**Homo sapiens IKZF1 (DNA-binding protein Ikaros)**

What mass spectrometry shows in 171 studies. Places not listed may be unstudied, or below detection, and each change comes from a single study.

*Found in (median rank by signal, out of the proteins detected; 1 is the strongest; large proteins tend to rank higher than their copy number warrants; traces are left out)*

B cells	#590 of 4400 (2 studies, 460 to 720)
T2 cells	#740 of 4700 (1 study)
CD4+ CAR-T cells	#770 of 5100 (1 study)
thymus	#650 of 3100 (1 study)
CD8+ CAR-T cells	#1000 of 6400 (1 study)
CD4+ T cells	#970 of 5200 (4 studies, 530 to 1400)
SEM cells	#1300 of 8100 (1 study)
CD34+ hematopoietic stem/progenitor cells	#1200 of 7000 (1 study)
T cells	#920 of 3700 (5 studies, 740 to 1600)
RS4;11 cells	#1200 of 5800 (1 study)
naive T cells	#1200 of 5400 (1 study)
OCI-AML2 cells	#1100 of 4400 (2 studies)
memory T cells	#1300 of 5500 (1 study)
low-density neutrophils	#980 of 3200 (1 study)
U937 cells	#1300 of 5800 (5 studies, 600 to 2100)
JeKo-1 cells	#1300 of 5500 (1 study)
naive B cells	#1000 of 3300 (2 studies, 730 to 1300)
OCI cells	#930 of 2900 (1 study)
chronic lymphocytic leukemia cells	#1100 of 3600 (2 studies, 890 to 1300)
mobilized peripheral blood CD34+ cells	#1700 of 8300 (1 study)
conventional CD4+ T cells	#1000 of 3000 (1 study)
MV4-11 cells	#1500 of 6300 (6 studies, 1200 to 4900)
PLB-985 cells	#1500 of 5900 (1 study)
Mono-Mac-6 cells	#1500 of 6000 (1 study)
Jurkat cells	#1300 of 4400 (15 studies, middle half 1000 to 1500)
NCI-H929 cells	#1800 of 8500 (1 study)
umbilical cord blood	#920 of 2200 (1 study)
SIG-M5 cells	#1500 of 5800 (1 study)
KG-1 cells	#1600 of 6000 (1 study)
KG-1a cells	#1600 of 6000 (1 study)
regulatory T cells	#1100 of 3100 (1 study)
MOLT-4 cells	#1500 of 5600 (2 studies, 940 to 2100)
peripheral blood AML blasts	#1500 of 5500 (1 study)
EOL-1 cells	#1600 of 5900 (1 study)
hematopoietic stem cells	#1200 of 3500 (1 study)
CD3+ T cells	#1200 of 3100 (1 study)
T-ALL cells	#1400 of 4800 (2 studies, 850 to 2100)
OPM-2 cells	#1900 of 8100 (1 study)
NALM-6 cells	#1900 of 8100 (1 study)
KBM-7 cells	#1900 of 7500 (1 study)
PL-21 cells	#1600 of 5700 (1 study)
MM6 cells	#1700 of 5900 (1 study)
OCI-AML5 cells	#1700 of 5900 (1 study)
leukemic stem/progenitor cells	#2000 of 7800 (1 study)
peripheral blood mononuclear cells	#1700 of 6100 (4 studies, 1200 to 2200)
AML blasts	#1700 of 5800 (2 studies, 1700 to 1800)
activated CD4+ T cells	#1300 of 3400 (1 study)
CD8+ T cell clones	#1200 of 2800 (1 study)
SKM-1 cells	#1800 of 6000 (1 study)
NB4 cells	#1700 of 4900 (2 studies, 1100 to 2200)
tonsil	#1700 of 5000 (1 study)
HL-60 cells	#1700 of 4800 (4 studies, 1300 to 2200)
H460 cells	#2000 of 6500 (1 study)
Ramos cells	#1800 of 5500 (4 studies, 1000 to 2700)
ME-1 cells	#1900 of 5800 (1 study)
SD-1 cells	#1900 of 5700 (1 study)
spleen	#1400 of 3200 (1 study)
CD8+ T cells	#1200 of 2400 (2 studies, 940 to 1500)
SET-2 cells	#1900 of 5900 (1 study)
U1 cells (Homo sapiens with Human immunodeficiency virus 1)	#2000 of 6400 (1 study)
LOUCY cells	#1500 of 3600 (1 study)
induced regulatory T cells	#1500 of 3500 (1 study)
CD34+ bone marrow cells	#1700 of 4100 (1 study)
AML cells	#2000 of 5800 (4 studies, 1500 to 3500)
ML-2 cells	#2000 of 5800 (1 study)
SeAx cells	#1600 of 3500 (1 study)
RC-K8 cells	#2400 of 7800 (1 study)
CCRF-CEM cells	#1600 of 3600 (1 study)
MOLM-13 cells	#1900 of 4800 (4 studies, 980 to 4500)
bone marrow plasma cells	#2000 of 4900 (2 studies, 1600 to 2400)
peripheral blood leukemia cells	#2100 of 5600 (3 studies, 2100 to 2500)
KARPAS-45 cells	#1600 of 3400 (1 study)
HSB-2 cells	#1600 of 3300 (1 study)
peripheral blood leukocytes	#1800 of 4100 (1 study)
LP-1 cells	#2600 of 8100 (1 study)
JJN-3 cells	#2600 of 8400 (1 study)
KMS-34 cells	#2000 of 4700 (1 study)
lymphoblastoid cells	#1700 of 3600 (2 studies, 1600 to 1800)
THP-1 cells	#2100 of 5500 (14 studies, middle half 1800 to 2400)
acute myeloid leukemia cells	#1900 of 4300 (1 study)
Burkitt lymphoma tumor	#2000 of 4900 (1 study)
MUTZ-3 cells	#1900 of 4200 (1 study)
mature monocyte-derived dendritic cells	#1800 of 3800 (1 study)
monocytes	#1600 of 3100 (2 studies, 1500 to 1800)
MOLT-16 cells	#1700 of 3400 (1 study)
PEER cells	#1800 of 3400 (1 study)
P12-ICHIKAWA cells	#1800 of 3300 (1 study)
ALL-SIL cells	#1800 of 3300 (1 study)
UT-7 cells	#2400 of 5900 (1 study)
monocyte-derived mature dendritic cells	#1900 of 3900 (1 study)
Kasumi-1 cells	#2000 of 4200 (3 studies, 1900 to 2600)
HPB-ALL cells	#1900 of 3200 (1 study)
SUP-T1 cells	#1700 of 2700 (2 studies, 1500 to 1900)
OCI-AML3 cells	#2300 of 5100 (2 studies, 2100 to 2500)
skin-derived mast cells	#2100 of 4100 (1 study)
HEL92.1.7 cells	#2700 of 5800 (1 study)
intermediate monocytes	#2300 of 4100 (1 study)
kidney	#1900 of 2900 (1 study)
THP-1 cells (Homo sapiens with Semliki Forest virus)	#2600 of 4900 (1 study)
neutrophils	#2100 of 3200 (3 studies, 2100 to 2300)
blood neutrophils	#2500 of 4100 (6 studies, 1800 to 3000)
RPMI-8226 cells	#3000 of 6200 (2 studies, 2700 to 3400)
SK-N-BE(2) cells	#3400 of 7600 (1 study)
K562 cells	#3300 of 7000 (16 studies, middle half 2800 to 4000)
mature monocyte-derived dendritic cells (Homo sapiens with human herpesvirus 1)	#2400 of 3800 (1 study)
HMy2.C1R cells	#3500 of 7700 (1 study)
lymphoma cell lines	#3800 of 9100 (1 study)
CD4+CCR6+ T cells	#2900 of 5000 (1 study)
MM.1S cells	#3100 of 5600 (8 studies, middle half 2500 to 3700)
AMO-1 cells	#3000 of 5300 (1 study)
MEG-01 cells	#3600 of 7300 (2 studies, 3400 to 3700)
monocyte-derived mature dendritic cells (Homo sapiens with Human alphaherpesvirus 1)	#2700 of 3900 (1 study)
HEL cells	#3200 of 5500 (1 study)
OCI-Ly1 cells	#3900 of 7900 (1 study)
iPSC-derived microglia	#3700 of 6700 (2 studies, 3600 to 3800)
vertebra	#3500 of 5700 (1 study)
pleura	#3600 of 5500 (1 study)
melanoma	#4500 of 7300 (1 study)
head and neck squamous cell carcinoma tumor	#5400 of 9200 (1 study)
mesenchymal stem cells	#5000 of 7500 (1 study)
cultured cancer cells	#5500 of 8300 (1 study)

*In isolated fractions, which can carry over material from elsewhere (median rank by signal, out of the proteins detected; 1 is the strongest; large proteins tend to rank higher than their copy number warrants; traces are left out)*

REH cells, nucleus	#170 of 1400 (1 study)
HL-60 cells, nucleus	#240 of 1900 (1 study)
SU-DHL-5 cells, chromatin	#420 of 3400 (1 study)
KOPN-8 cells, cell surface	#340 of 2100 (1 study)
BEL-1 cells, cell surface	#390 of 2300 (1 study)
BV-173 cells, cell surface	#440 of 2500 (1 study)
BLaER1 cells, chromatin	#770 of 4800 (1 study)
REH cells, cell surface	#560 of 2300 (1 study)
SEM cells, cell surface	#640 of 2400 (1 study)
EBV B lymphoblastoid cells, cell surface	#730 of 2700 (1 study)
SUP-B15 cells, cell surface	#690 of 2300 (1 study)
RS4;11 cells, cell surface	#750 of 2600 (1 study)
RPMI 8226 cells, cell surface	#1000 of 3400 (1 study)

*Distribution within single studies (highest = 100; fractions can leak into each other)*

haematopoietic and lymphoid cancer cell lines 100, upper aerodigestive tract cancer cell lines 4, biliary tract cancer cell lines 3, pleura cancer cell lines 3, down to autonomic ganglia cancer cell lines 1
KOPN-8 cells cell surface 100, BV-173 cells cell surface 82, BEL-1 cells cell surface 75, REH cells cell surface 54, down to SUP-B15 cells cell surface 28
OCI-AML2 cells 100, NB4 cells 87, U-937 cells 84, RS4;11 cells 80, down to HEL92.1.7 cells 22
COG-LL-394h cells 100, BE-13 cells 60, MOLT-17 cells 58, Kasumi-9 cells 55, down to TMD5 cells 12
Jurkat cells 100, K562 cells 17
Jurkat cells 100, K562 cells 2, RKO cells 1, MCF7 cells 1, down to HEK293 cells 1
NOMO-1 cells 100, MOLM-16 cells 37, K562 cells 19

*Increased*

48 h after BCR stimulation vs before stimulation [primary chronic lymphocytic leukemia B cells from peripheral blood of patients, cultured ex vivo]: 1.6× (n=6)

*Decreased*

EBV infection (2 days) vs uninfected [primary B cells isolated from human peripheral blood and cultured]: 1.6× (n=3)
EBV infection (4 days) vs uninfected [primary B cells isolated from human peripheral blood and cultured]: 1.6× (n=3)
EBV infection (7 days) vs uninfected [primary B cells isolated from human peripheral blood and cultured]: 2.2× (n=3)
EBV infection (14 days) vs uninfected [primary B cells isolated from human peripheral blood and cultured]: 3.5× (n=3)
EBV infection (28 days) vs uninfected [primary B cells isolated from human peripheral blood and cultured]: 4.4× (n=3)
24 h after induction vs uninduced, both DMSO vehicle [chromatin fraction of human BLaER1 cells]: 1.8× (n=3)
ML-792 (SUMOi) vs DMSO, 24 h after induction [chromatin fraction of human BLaER1 cells]: 2.9× (n=3)
CTL019 CAR-T cells (3 days) vs no CAR-T cells, non-targeting control [human JeKo-1 mantle cell lymphoma cells with CRISPR activation]: 1.8× (n=3)
imatinib-resistant ImR vs parental K562, both drug-free [human K562 chronic myeloid leukemia cells and their imatinib-resistant derivative ImR]: 3× (n=4)
10-fold excess cysteine vs complete medium (24 h) [human K562 cells]: 1.8× (n=4)
pomalidomide (24 h) vs DMSO [human MM.1S multiple myeloma cells]: 4.5× (n=2)
YKL-06-102 (24 h) vs DMSO [human MM.1S multiple myeloma cells]: 4.4× (n=2)
E14 (1 µM, 18 h) vs DMSO [human MM.1S multiple myeloma cells]: 3.9× (n=4)
DOT1L inhibitor plus EZH2 inhibitor vs DMSO [human SU-DHL-6 diffuse large B cell lymphoma cells]: 1.6× (n=4)
MVA infection (12 h) vs mock-infected (12 h) [PMA-differentiated human THP-1 macrophages]: 1.3× (n=2)
PMA-differentiated M0 macrophages vs undifferentiated THP-1 monocytes [PMA-differentiated human THP-1 macrophages vs human THP-1 cells]: 2.3× (n=3)
DON plus prostratin vs untreated [human U937 promonocytic cells]: 1.3× (n=3)

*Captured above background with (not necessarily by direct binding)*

MYB ChIP vs IgG ChIP, both DMSO-treated [ChIP pull-downs of crosslinked chromatin from human Jurkat cells]: 3.6× (n=4)
MYB ChIP vs IgG ChIP, both dTAG-treated [ChIP pull-downs of crosslinked chromatin from human Jurkat cells]: 2.8× (n=4)
EVI1 IP vs IgG IP, in 4x PLASS control cells [anti-EVI1 immunoprecipitates from nuclear lysates of human MUTZ3 cells vs IgG control immunoprecipitates from nuclear lysates of human MUTZ3 cells]: quantified only in EVI1 IP PLASS (n=3)
anti-USP15 IP vs IgG IP, both after mitomycin C [immunoprecipitates from human MV4-11 acute myeloid leukemia cells]: 2.1× (n=3)
C/EBPα p42-BirA vs BirA alone [neutravidin pull-downs of biotinylated proteins from human NB4 cells expressing BirA ligase]: 14× (n=8)
C/EBPα p30-BirA vs BirA alone [neutravidin pull-downs of biotinylated proteins from human NB4 cells expressing BirA ligase]: 11× (n=4)
anti-phospho-STAT3 (Y705) pull-down vs IgG control pull-down, scrambled siRNA [pull-downs from human primary CD4+ T cells differentiated in culture into Th17 cells]: quantified only in Scrambled pSTAT3 (n=4)
H3K9me3-targeted ProtA-Turbo vs IgG-targeted control [streptavidin pull-downs after antibody-targeted ProtA-Turbo biotinylation in human U937 cells]: 2× (n=3)

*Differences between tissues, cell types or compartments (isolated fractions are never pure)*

nucleus vs cytosol, resting cells [Homo sapiens CD4+ T cells]: 4.6× higher (n=3)
100,000 g pellet vs 10,000 g pellet [extracellular vesicles from conditioned medium of human Jurkat cells]: 1.9× lower (n=3)
low-density vs normal-density neutrophils, both from G-CSF-treated donors [Homo sapiens]: 2.9× higher (n=6)
low-density vs normal-density neutrophils, both after surgery [Homo sapiens]: 3.1× higher (n=4)
monocytes vs CD8+ T cells [Homo sapiens]: 2× lower (n=4)

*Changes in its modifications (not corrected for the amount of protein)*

S196 phosphorylation (Q13422): 30 min anti-IgM stimulation vs unstimulated, both with DMSO solvent [human BL-2 Burkitt lymphoma cells]: 4.2× lower (n=2)
S298 phosphorylation (Q13422): 30 min anti-IgM stimulation vs unstimulated, both with DMSO solvent [human BL-2 Burkitt lymphoma cells]: 1.5× lower (n=2)
S389 phosphorylation (Q13422): lipid-tethered Siglec-9 glycopolypeptide vs vehicle, both with LPS for 5 min [CMAS knockout THP-1 macrophages stimulated with LPS]: 2× lower (n=3)
Y293 phosphotyrosine (Q13422): BTK L528W vs wild-type BTK, both DMSO-treated [human TMD8 lymphoma cells expressing BTK]: 1.4× lower (n=2)
Y293 phosphotyrosine (Q13422): pirtobrutinib vs DMSO in wild-type BTK cells [human TMD8 lymphoma cells expressing BTK]: 1.5× lower (n=2)
Y413 tyrosine phosphorylation (Q13422): CSK inhibitor (120 min) vs DMSO [human DOHH2 B-cell lymphoma cells]: 2.5× lower (n=3)
Y413 phosphotyrosine (Q13422): pirtobrutinib vs DMSO in wild-type BTK cells [human TMD8 lymphoma cells expressing BTK]: 1.5× lower (n=2)
Y413 phosphotyrosine (Q13422): pirtobrutinib vs DMSO in BTK L528W cells [human TMD8 lymphoma cells expressing BTK]: 1.6× lower (n=3)
Y435 tyrosine phosphorylation (Q13422): CSK inhibitor (15 min) vs DMSO [human DOHH2 B-cell lymphoma cells]: 1.9× lower (n=3)